TCDM_01225 Dolichol-phosphate mannosyltransferase subunit 1 in Trypanosoma cruzi

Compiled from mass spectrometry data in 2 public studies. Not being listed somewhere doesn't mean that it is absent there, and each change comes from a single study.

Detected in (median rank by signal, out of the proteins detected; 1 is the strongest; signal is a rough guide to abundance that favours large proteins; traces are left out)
cultured cells [rank 1100 of 3400 (2 studies, 690 to 1400)]
cultured cells (Trypanosoma cruzi with Rattus norvegicus) [rank 1200 of 3100 (1 study)]

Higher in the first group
Trypanosoma cruzi Sylvio X10 metacyclic trypomastigotes purified from culture vs Trypanosoma cruzi Sylvio X10 epimastigotes from axenic culture | metacyclic trypomastigotes vs epimastigotes | 1.4x (n=4)
Trypanosoma cruzi Sylvio X10 cell culture-derived trypomastigotes from infected H9-C2 cardiomyocyte cultures vs Trypanosoma cruzi Sylvio X10 epimastigotes from axenic culture | cell-derived trypomastigotes vs epimastigotes | 2.5x (n=4)